Protein content of cultured Bordetella parapertussis cells (rows 1–432 of 1296)

Bordetella parapertussis strain CN2591, one of the bacteria that cause whooping cough, was grown to exponential phase in Stainer–Scholte (SS) medium. Cells were washed, lysed in urea/thiourea and digested for label-free shotgun proteomics. The cultures were grown either with normal iron or under iron depletion, which mimics the iron scarcity a pathogen meets in the host, and both conditions are combined here.

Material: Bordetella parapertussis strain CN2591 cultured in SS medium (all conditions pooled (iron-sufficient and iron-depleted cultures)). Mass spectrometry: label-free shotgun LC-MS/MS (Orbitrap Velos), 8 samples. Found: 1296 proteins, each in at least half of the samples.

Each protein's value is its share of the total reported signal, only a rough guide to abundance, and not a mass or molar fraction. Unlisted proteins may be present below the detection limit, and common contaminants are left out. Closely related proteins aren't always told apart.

rank,gene,protein,abundance (%)
1,BPP3114,Antioxidant protein,5.7
2,groEL,Chaperonin GroEL,4.4
3,groES,Co-chaperonin GroES,3.9
4,tuf1,Elongation factor Tu,2.7
5,ahpC,Alkyl hydroperoxide reductase,2.4
6,BPP1429,"Putative amino-acid ABC transporter, periplasmic amino acid-binding protein",1.9
7,BPP3352,Probable parvulin-type peptidyl-prolyl cis-trans isomerase,1.6
8,ompA,Outer membrane protein A,1.5
9,BPP0458,Alkyl hydroperoxide reductase AhpD,1.2
10,acpP,Acyl carrier protein,1.2
11,bvgA,Virulence factors putative positive transcription regulator BvgA,1.1
12,BPP0452,Autotransporter,0.97
13,smoM,Putative periplasmic solute-binding protein,0.89
14,BPP3617,Putative exported protein,0.87
15,BPP1145,Putative secreted protein,0.85
16,bph2,DNA-binding protein Bph2,0.85
17,BPP1153,Putative membrane protein,0.84
18,BPP2580,Putative ABC transport solute-binding protein,0.76
19,BPP1618,Autotransporter,0.71
20,BPP1684,Fimbrial protein,0.67
21,rplL,Large ribosomal subunit protein bL12,0.66
22,BPP3793,Putative peptidoglycan-associated lipoprotein,0.65
23,icd,Isocitrate dehydrogenase,0.62
24,mucD,Serine protease,0.58
25,BPP3541,Phasin domain-containing protein,0.56
26,hupB,DNA-binding protein Hu-beta,0.55
27,BPP3723,Lipoprotein,0.54
28,fpr,Ferredoxin--NADP reductase,0.51
29,dps,Putative DNA-binding protein,0.51
30,fusA1,Elongation factor G 1,0.51
31,sspA,Stringent starvation protein A,0.49
32,BPP0302,Putative lipoprotein,0.48
33,BPP1076,Putative exported protein,0.48
34,sodB,Superoxide dismutase,0.46
35,bph3,Putative DNA-binding protein (Histone),0.46
36,BPP1536,Putative outer membrane protein,0.44
37,dnaK,Chaperone protein DnaK,0.41
38,htpG,Chaperone protein HtpG,0.38
39,gdhA,Glutamate dehydrogenase,0.37
40,atpD,ATP synthase subunit beta,0.36
41,BPP1064,Putative exported protein,0.36
42,livJ,Leu/ile/val-binding protein,0.36
43,odhB,Dihydrolipoyllysine-residue succinyltransferase component of 2-oxoglutarate dehydrogenase complex,0.35
44,dsbA,Thiol:disulfide interchange protein DsbA,0.35
45,tsf,Elongation factor Ts,0.35
46,BPP3328,RidA family protein,0.34
47,gltA,Citrate synthase,0.34
48,atpA,ATP synthase subunit alpha,0.32
49,nusA,Transcription termination/antitermination protein NusA,0.31
50,BPP3392,Outer membrane porin protein,0.31
51,pcp,Putative lipoprotein,0.31
52,BPP4361,Acetyl-CoA acetyltransferase,0.3
53,trxA,Thioredoxin 1,0.3
54,etfA,Electron transfer flavoprotein alpha-subunit,0.3
55,BPP1805,Lipoprotein,0.3
56,BPP2980,Putative iron binding protein,0.3
57,BPP0104,Putative adhesin,0.3
58,sucC,Succinate--CoA ligase [ADP-forming] subunit beta,0.29
59,dksA,RNA polymerase-binding transcription factor DksA,0.29
60,bapB,Autotransporter,0.29
61,BPP2261,Putative lipoprotein,0.28
62,clpP,ATP-dependent Clp protease proteolytic subunit,0.28
63,ndk,Nucleoside diphosphate kinase,0.28
64,etfB,Electron transfer flavoprotein beta-subunit,0.28
65,ssb,Single-stranded DNA-binding protein,0.28
66,ldh,Putative L-lactate dehydrogenase,0.27
67,cspA,Cold shock-like protein,0.27
68,BPP4261,Putative exported protein,0.27
69,katA,Catalase,0.25
70,BPP4046,Putative exported protein,0.25
71,fur,Ferric uptake regulation protein,0.25
72,ppiB,Peptidyl-prolyl cis-trans isomerase,0.24
73,glnH,Glutamine-binding periplasmic protein,0.24
74,risA,Tresponse regulator protein,0.24
75,rpoB,DNA-directed RNA polymerase subunit beta,0.24
76,BPP2082,Carbonic anhydrase,0.24
77,mdh,Malate dehydrogenase,0.24
78,BPP2615,Putative lipoprotein,0.23
79,frr,Ribosome-recycling factor,0.23
80,fhaB,Filamentous hemagglutinin/adhesin,0.23
81,argC,N-acetyl-gamma-glutamyl-phosphate reductase,0.23
82,dapD,"2,3,4,5-tetrahydropyridine-2,6-dicarboxylate N-succinyltransferase",0.23
83,BPP3876,YbhB/YbcL family Raf kinase inhibitor-like protein,0.23
84,ilvC,Ketol-acid reductoisomerase (NADP(+)),0.22
85,glyA2,Serine hydroxymethyltransferase 2,0.22
86,tolB,Tol-Pal system protein TolB,0.22
87,dapA,4-hydroxy-tetrahydrodipicolinate synthase,0.21
88,odhA,2-oxoglutarate dehydrogenase E1 component,0.21
89,iscS,Cysteine desulfurase IscS,0.21
90,fabE,Biotin carboxyl carrier protein of acetyl-CoA carboxylase,0.21
91,BPP3782,Uncharacterized protein,0.21
92,pnp,Polyribonucleotide nucleotidyltransferase,0.2
93,atpF,ATP synthase subunit b,0.2
94,bllY,Putative hemolysin,0.2
95,rpsO,Small ribosomal subunit protein uS15,0.2
96,BPP1592,Putative exported protein,0.19
97,bfrD,Probable TonB-dependent receptor for iron transport,0.19
98,gloA,Lactoylglutathione lyase,0.19
99,BPP3885,Putative exported solute binding protein,0.18
100,metK,S-adenosylmethionine synthase,0.18
101,tyrB,Aromatic-amino-acid aminotransferase,0.17
102,BPP0848,16S rRNA (Guanine(966)-N(2))-methyltransferase RsmD,0.17
103,BPP4368,Putative exported protein,0.17
104,BPP4044,Putative exported protein,0.17
105,nusG,Transcription termination/antitermination protein NusG,0.17
106,BPP2571,Putative cold-shock protein,0.17
107,rpoA,DNA-directed RNA polymerase subunit alpha,0.16
108,gap,Glyceraldehyde-3-phosphate dehydrogenase,0.16
109,cysM,Cysteine synthase,0.16
110,rpoC,DNA-directed RNA polymerase subunit beta',0.16
111,BPP3840,Putative membrane protein,0.16
112,metN,Methionine import ATP-binding protein MetN,0.16
113,bfr,Bacterioferritin,0.16
114,hflK,Putative membrane protein,0.16
115,dnaN,DNA polymerase III subunit beta,0.15
116,BPP3483,Putative zinc protease,0.15
117,pepA,Probable cytosol aminopeptidase,0.15
118,fumC,Fumarate hydratase class II,0.15
119,BPP4409,Putative periplasmic protein,0.15
120,BPP1739,Putative cyclopropane-fatty-acyl-phospholipid synthase,0.15
121,prn,Pertactin autotransporter,0.15
122,infB,Translation initiation factor IF-2,0.15
123,BPP1332,Putative exported protein,0.15
124,clpB,Chaperone protein ClpB,0.14
125,minD,Site-determining protein,0.14
126,mreB,Rod shape-determining protein,0.14
127,BPP0805,Putative sulfatase,0.14
128,omlA,Outer membrane protein assembly factor BamE,0.14
129,BPP2269,Putative exported protein,0.14
130,BPP3055,Putative peptidase,0.14
131,BPP2559,Probable short-chain dehydrogenase,0.14
132,maeB,NADP-dependent malic enzyme,0.13
133,atpC,ATP synthase epsilon chain,0.13
134,BPP3103,DJ-1/PfpI domain-containing protein,0.13
135,rpsA,30S ribosomal protein S1,0.13
136,eno,Enolase,0.13
137,sdhA,Succinate dehydrogenase flavoprotein subunit,0.13
138,modB,Molybdate-binding periplasmic protein,0.13
139,sucD,Succinyl-CoA ligase,0.13
140,BPP0233,Putative exported protein,0.13
141,bvgR,Regulatory protein BvgR,0.13
142,tpiA,Triosephosphate isomerase,0.13
143,tig,Trigger factor,0.12
144,BPP0502,Putative membrane protein,0.12
145,lldD,L-lactate dehydrogenase,0.12
146,rplX,Large ribosomal subunit protein uL24,0.12
147,rplD,Large ribosomal subunit protein uL4,0.12
148,guaB,Inosine-5'-monophosphate dehydrogenase,0.12
149,pyrH,Uridylate kinase,0.12
150,rpsE,Small ribosomal subunit protein uS5,0.12
151,hisA,1-(5-phosphoribosyl)-5-[(5-phosphoribosylamino)methylideneamino] imidazole-4-carboxamide isomerase,0.12
152,BPP1460,Two-component response regulator,0.12
153,BPP3265,Putative coenzyme A transferase subunit,0.12
154,fabF,3-oxoacyl-[acyl-carrier-protein] synthase 2,0.12
155,BPP1744,Putative thiolase,0.12
156,rplR,Large ribosomal subunit protein uL18,0.12
157,metE,5-methyltetrahydropteroyltriglutamate--homocysteine methyltransferase,0.12
158,BPP0167,Probable class IV aminotransferase,0.11
159,comL,Outer membrane protein assembly factor BamD,0.11
160,bamB,Outer membrane protein assembly factor BamB,0.11
161,rpsC,Small ribosomal subunit protein uS3,0.11
162,qor,Quinone oxidoreductase,0.11
163,glcB,Malate synthase G,0.11
164,BPP0743,Putative exported protein,0.11
165,rpoD,RNA polymerase sigma factor RpoD,0.11
166,secB,Protein-export protein SecB,0.11
167,ppa,Inorganic pyrophosphatase,0.11
168,greA,Transcription elongation factor GreA,0.11
169,rplK,Large ribosomal subunit protein uL11,0.11
170,rplY,Large ribosomal subunit protein bL25,0.11
171,rplI,Large ribosomal subunit protein bL9,0.11
172,BPP3975,Putative ABC transporter periplasmic amino acid-binding protein,0.11
173,cyaA,Bifunctional hemolysin-adenylate cyclase,0.11
174,rplA,Large ribosomal subunit protein uL1,0.11
175,rplC,Large ribosomal subunit protein uL3,0.11
176,hflC,Protein HflC,0.1
177,atpG,ATP synthase gamma chain,0.1
178,BPP3794,Putative periplasmic protein,0.1
179,rplE,Large ribosomal subunit protein uL5,0.1
180,asd,Aspartate-semialdehyde dehydrogenase,0.1
181,rplJ,Large ribosomal subunit protein uL10,0.1
182,BPP3194,Polyhydroxyalkanoate synthesis repressor PhaR,0.1
183,BPP3406,Azurin,0.1
184,argD2,Acetylornithine aminotransferase 2,0.1
185,BPP1941,Putative exported protein,0.1
186,trpD,Anthranilate phosphoribosyltransferase,0.1
187,BPP3427,Probable zinc-binding dehydrogenase,0.099
188,ahcY,Adenosylhomocysteinase,0.098
189,acnA,Aconitate hydratase,0.098
190,ppsA,Phosphoenolpyruvate synthase,0.098
191,rpsJ,Small ribosomal subunit protein uS10,0.097
192,BPP3068,Probable ATP-binding ABC transporter protein,0.096
193,BPP0262,Putative two-component response regulator,0.096
194,BPP1632,Putative peptidase,0.096
195,odhL,Dihydrolipoyl dehydrogenase,0.095
196,fba,Fructose-bisphosphate aldolase,0.095
197,aceF,Acetyltransferase component of pyruvate dehydrogenase complex,0.095
198,BPP1946,Putative membrane protein,0.094
199,BPP0290,Putative exported protein,0.094
200,rplW,Large ribosomal subunit protein uL23,0.093
201,linM18,Bacteriocin,0.093
202,trpE,Anthranilate synthase component I,0.093
203,BPP3072,Probable enoyl-CoA hydratase/isomerase,0.092
204,rplU,Large ribosomal subunit protein bL21,0.092
205,argG,Argininosuccinate synthase,0.092
206,BPP3726,Glycoside hydrolase family 31 protein,0.092
207,rpmC,Large ribosomal subunit protein uL29,0.092
208,BPP2422,Probable transcriptional regulatory protein BPP2422,0.092
209,rho,Transcription termination factor Rho,0.091
210,surA,Chaperone SurA,0.091
211,BPP0237,Amino acid-binding periplasmic protein,0.091
212,ppiD,Peptidylprolyl isomerase,0.091
213,BPP3345,Putative exported protein,0.091
214,BPP1123,Putative exported protein,0.09
215,ahpD,Alkyl hydroperoxide reductase AhpD,0.09
216,gabD,Succinate-semialdehyde dehydrogenase,0.09
217,BPP1825,Putative exported protein,0.09
218,BPP2267,Putative chromate reductase,0.09
219,rimP,Ribosome maturation factor RimP,0.089
220,BPP2505,Glutathione S-transferase,0.089
221,trxB,Thioredoxin reductase,0.089
222,ask,Aspartokinase,0.089
223,rpsD,Small ribosomal subunit protein uS4,0.088
224,lpdA,Dihydrolipoyl dehydrogenase,0.088
225,BPP2918,Putative glutathione transferase,0.087
226,fabG,Biotin carboxylase,0.087
227,rplP,Large ribosomal subunit protein uL16,0.087
228,hfq,RNA-binding protein Hfq,0.087
229,secD,Protein translocase subunit SecD,0.087
230,rplF,Large ribosomal subunit protein uL6,0.086
231,gpmA,"2,3-bisphosphoglycerate-dependent phosphoglycerate mutase",0.086
232,ugpB,Glycerol-3-phosphate-binding periplasmic protein,0.085
233,der,GTPase Der,0.085
234,dut,Deoxyuridine 5'-triphosphate nucleotidohydrolase,0.084
235,purA,Adenylosuccinate synthetase,0.083
236,hemB,Delta-aminolevulinic acid dehydratase,0.083
237,BPP3789,Putative TolQ-like translocation protein,0.082
238,BPP3354,Cell division protein ZipA,0.081
239,basR,Response regulator protein,0.081
240,rpsG,Small ribosomal subunit protein uS7,0.08
241,glmM,Phosphoglucosamine mutase,0.08
242,BPP1427,"Putative amino-acid ABC transporter, ATP-binding protein",0.08
243,leuB,3-isopropylmalate dehydrogenase,0.079
244,ftsA,Cell division protein FtsA,0.078
245,BPP4111,Putative cytochrome c,0.078
246,BPP3994,Putative membrane protein,0.078
247,sdhB,Succinate dehydrogenase iron-sulfur subunit,0.078
248,BPP1759,Putative efflux system inner membrane protein,0.077
249,fimB,Chaperone protein,0.076
250,wbpO,Polysaccharide biosynthesis protein,0.076
251,tatA,Sec-independent protein translocase protein TatA,0.075
252,BPP0843,Putative exported protein,0.075
253,rplS,Large ribosomal subunit protein bL19,0.075
254,phbB,Acetoacetyl-CoA reductase,0.075
255,rpoZ,DNA-directed RNA polymerase subunit omega,0.074
256,fabH,Beta-ketoacyl-[acyl-carrier-protein] synthase III,0.074
257,adk,Adenylate kinase,0.074
258,atpH,ATP synthase subunit delta,0.074
259,secG,Protein-export membrane protein,0.073
260,trpC,Indole-3-glycerol phosphate synthase,0.073
261,yidC,Membrane protein insertase YidC,0.073
262,ribH,"6,7-dimethyl-8-ribityllumazine synthase",0.073
263,secA,Protein translocase subunit SecA,0.073
264,rpsB,Small ribosomal subunit protein uS2,0.072
265,kdgT,2-keto-3-deoxygluconate permease,0.072
266,BPP0935,Putative enoyl-CoA hydratase,0.072
267,def2,Peptide deformylase 2,0.072
268,topB,DNA topoisomerase,0.071
269,iscU,Iron-sulfur cluster assembly scaffold protein IscU,0.071
270,BPP4243,Cytochrome c oxidase subunit 2,0.07
271,dcd,dCTP deaminase,0.07
272,BPP3266,Putative coenzyme A transferase subunit,0.07
273,BPP4259,Mce related protein,0.069
274,BPP0099,Putative exported protein,0.069
275,BPP4144,Putative enoyl-CoA hydratase,0.068
276,aspS,Aspartate--tRNA(Asp/Asn) ligase,0.068
277,ctpA,Putative carboxy-terminal processing protease,0.068
278,wbmH,Nucleotide sugar epimerase/dehydratase,0.067
279,BPP1633,Putative lipoprotein,0.067
280,efp,Elongation factor P,0.067
281,BPP4260,Putative lipoprotein,0.067
282,BPP2547,Putative D-isomer specific 2-hydroxyacid dehydrogenase,0.067
283,rpsI,Small ribosomal subunit protein uS9,0.067
284,ompQ,Outer membrane porin protein OmpQ,0.066
285,minE,Cell division topological specificity factor,0.066
286,dapB,4-hydroxy-tetrahydrodipicolinate reductase,0.065
287,BPP0110,Putative methyltransferase,0.065
288,BPP2479,Homoserine dehydrogenase,0.065
289,folD1,Bifunctional protein FolD 1,0.065
290,BPP1971,Putative exported protein,0.063
291,BPP1557,Folate-binding protein YgfZ,0.063
292,prs,Ribose-phosphate pyrophosphokinase,0.063
293,BPP3670,Putative inner membrane protein,0.063
294,mraZ,Transcriptional regulator MraZ,0.062
295,rpmE2,Large ribosomal subunit protein bL31B,0.062
296,proS,Proline--tRNA ligase,0.062
297,BPP4257,"Putative ABC transporter, ATP-binding protein",0.062
298,BPP0753,Putative lipoprotein,0.061
299,rpsF,Small ribosomal subunit protein bS6,0.061
300,recA,Protein RecA,0.061
301,pyrE,Orotate phosphoribosyltransferase,0.06
302,leuA,2-isopropylmalate synthase,0.06
303,BPP3280,Putative LysR-family transcriptional regulator,0.059
304,BPP3441,Putative oxidoreductase,0.059
305,serA,D-3-phosphoglycerate dehydrogenase,0.059
306,BPP0284,Putative membrane protein,0.059
307,infC,Translation initiation factor IF-3,0.058
308,argJ,Arginine biosynthesis bifunctional protein ArgJ,0.058
309,glnQ,Glutamine transport ATP-binding protein,0.058
310,trxC,Thioredoxin 2,0.058
311,dsbD,Thiol:disulfide interchange protein DsbD,0.058
312,nspC,Carboxynorspermidine/carboxyspermidine decarboxylase,0.057
313,rpsL,Small ribosomal subunit protein uS12,0.057
314,BPP0966,Glyoxalase-like domain-containing protein,0.057
315,wbmF,Nucleotide sugar epimerase/dehydratase,0.057
316,BPP1170,DUF3141 domain-containing protein,0.057
317,BPP2974,Putative translational inhibitor,0.057
318,BPP3724,"ABC transport protein, inner membrane component",0.056
319,aroG,Phospho-2-dehydro-3-deoxyheptonate aldolase,0.056
320,gyrA,DNA gyrase subunit A,0.056
321,gatA,Glutamyl-tRNA(Gln) amidotransferase subunit A,0.056
322,rpsK,Small ribosomal subunit protein uS11,0.056
323,pdxA,4-hydroxythreonine-4-phosphate dehydrogenase,0.056
324,carA,Carbamoyl-phosphate synthase small chain,0.056
325,coaD,Phosphopantetheine adenylyltransferase,0.056
326,BPP1547,Putative membrane protein,0.056
327,BPP3773,Cell division protein ZapA,0.055
328,tktA,Transketolase 1,0.055
329,BPP1152,Putative membrane protein,0.055
330,bvgS,Virulence sensor protein BvgS,0.055
331,tal,Transaldolase,0.055
332,BPP4252,Transposase and inactivated derivatives,0.054
333,rplV,Large ribosomal subunit protein uL22,0.054
334,BPP4327,Putative exported protein,0.054
335,purT,Formate-dependent phosphoribosylglycinamide formyltransferase,0.054
336,rplN,Large ribosomal subunit protein uL14,0.053
337,gatC,Aspartyl/glutamyl-tRNA(Asn/Gln) amidotransferase subunit C,0.053
338,gatB,Aspartyl/glutamyl-tRNA(Asn/Gln) amidotransferase subunit B,0.053
339,arsC,Arsenate reductase,0.053
340,BPP4122,Putative binding-protein-dependent transport protein,0.053
341,BPP3331,Putative ferredoxin--NADP reductase,0.053
342,murD,UDP-N-acetylmuramoylalanine--D-glutamate ligase,0.052
343,hemL,"Glutamate-1-semialdehyde 2,1-aminomutase",0.052
344,BPP2645,Putative exported protein,0.052
345,rplQ,Large ribosomal subunit protein bL17,0.052
346,fabI,Enoyl-[acyl-carrier-protein] reductase,0.052
347,BPP4341,Probable periplasmic solute-binding protein,0.052
348,alaS,Alanine--tRNA ligase,0.052
349,BPP3971,Putative exported protein,0.052
350,BPP1636,GatB/YqeY domain-containing protein,0.052
351,bamA,Outer membrane protein assembly factor BamA,0.052
352,BPP2647,Fumarylacetoacetase-like C-terminal domain-containing protein,0.051
353,BPP3963,Copper resistance protein NlpE,0.051
354,purE,N5-carboxyaminoimidazole ribonucleotide mutase,0.051
355,osmC,Osmotically inducible protein C,0.051
356,grpE,Protein GrpE,0.051
357,hslU,ATP-dependent protease ATPase subunit HslU,0.051
358,BPP2853,Putative membrane protein,0.051
359,tex,Transcription accessory protein,0.051
360,BPP1031,Putative exported protein,0.05
361,BPP2484,Putative exported protein,0.05
362,rpsU,Small ribosomal subunit protein bS21,0.05
363,hisB,Imidazoleglycerol-phosphate dehydratase,0.05
364,pyrF,Orotidine 5'-phosphate decarboxylase,0.05
365,BPP3790,Putative TolR-like translocation protein,0.05
366,serS,Serine--tRNA ligase,0.05
367,rpsM,Small ribosomal subunit protein uS13,0.05
368,nnrD,ADP-dependent (S)-NAD(P)H-hydrate dehydratase,0.05
369,carB,Carbamoyl-phosphate synthase (glutamine-hydrolyzing),0.049
370,BPP3065,Putative permease of ABC transporter,0.049
371,BPP2507,Putative c'cytochrome,0.049
372,BPP2644,Putative exported protein,0.049
373,valS,Valine--tRNA ligase,0.049
374,BPP0179,CobW C-terminal domain-containing protein,0.049
375,thrC,Threonine synthase,0.048
376,glmU,Bifunctional protein GlmU,0.048
377,guaA,GMP synthase [glutamine-hydrolyzing],0.048
378,BPP1543,Putative phosphoenolpyruvate synthase regulatory protein,0.048
379,pheS,Phenylalanine--tRNA ligase alpha subunit,0.048
380,trpF,N-(5'-phosphoribosyl)anthranilate isomerase,0.048
381,BPP4145,PDZ domain-containing protein,0.048
382,trpB,Tryptophan synthase beta chain,0.048
383,ectA,"L-2,4-diaminobutyric acid acetyltransferase",0.048
384,BPP3193,Putative exported protein,0.047
385,rplB,Large ribosomal subunit protein uL2,0.047
386,BPP0936,Putative exported protein,0.047
387,hisC1,Histidinol-phosphate aminotransferase 1,0.047
388,rpmA,Large ribosomal subunit protein bL27,0.047
389,BPP3886,Metalloprotease PmbA,0.047
390,BPP2569,Putative thiolase,0.047
391,rne,Ribonuclease E,0.047
392,trpS,Tryptophan--tRNA ligase,0.047
393,infA1,Translation initiation factor IF-1 1,0.047
394,argS,Arginine--tRNA ligase,0.047
395,purB,Adenylosuccinate lyase,0.047
396,lepA,Elongation factor 4,0.046
397,leuS,Leucine--tRNA ligase,0.046
398,BPP2565,Putative biopolymer transport protein,0.046
399,BPP2478,Putative aminotransferase,0.046
400,BPP1752,Putative exported protein,0.046
401,BPP3440,UPF0246 protein BPP3440,0.046
402,BPP1867,Putative exported protein,0.046
403,hscA,Chaperone protein HscA homolog,0.046
404,acsA,Acetyl-coenzyme A synthetase,0.046
405,lolA,Outer-membrane lipoprotein carrier protein,0.045
406,BPP1084,Nucleotide-binding protein BPP1084,0.045
407,pyrG,CTP synthase,0.045
408,BPP4233,SCO1/SenC family protein,0.045
409,nusB,Transcription antitermination protein NusB,0.045
410,nuoM,"NADH-ubiquinone oxidoreductase, chain M",0.044
411,trpG,Anthranilate synthase component II,0.044
412,BPP1859,Pseudouridine synthase,0.044
413,brfB,Putative ferric siderophore receptor,0.044
414,BPP0940,Probable short chain dehydrogenase,0.044
415,BPP1089,Putative oxidoreductase,0.044
416,BPP3320,Lipid A deacylase,0.044
417,pyrC,Dihydroorotase,0.043
418,prpB,2-methylisocitrate lyase,0.043
419,mscL,Large-conductance mechanosensitive channel,0.043
420,BPP0405,Putative exported protein,0.043
421,BPP2273,Putative membrane protein,0.043
422,BPP2594,Ubiquinone biosynthesis accessory factor UbiK,0.043
423,BPP3988,Protein-L-isoaspartate O-methyltransferase,0.042
424,rpsR,Small ribosomal subunit protein bS18,0.042
425,hldD,ADP-L-glycero-D-manno-heptose-6-epimerase,0.042
426,pyrD,Dihydroorotate dehydrogenase (quinone),0.042
427,purC,Phosphoribosylaminoimidazole-succinocarboxamide synthase,0.042
428,secF,Protein-export membrane protein SecF,0.041
429,cysI,Putative sulfite reductase,0.041
430,pagP,Lipid A acyltransferase PagP,0.041
431,hisD,Histidinol dehydrogenase,0.041
432,hscB,Co-chaperone protein HscB homolog,0.041

The chaperonins GroEL and GroES and elongation factor Tu sit near the top, as is typical of growing bacteria. Peroxide defence is prominent: an antioxidant protein (BPP3114) leads the list, and AhpC and AhpD both rank highly. Outer membrane and periplasmic proteins such as OmpA, solute-binding proteins and several autotransporters are also abundant. Because iron-replete and iron-starved cultures are combined, levels of iron-responsive proteins are an average of the two states.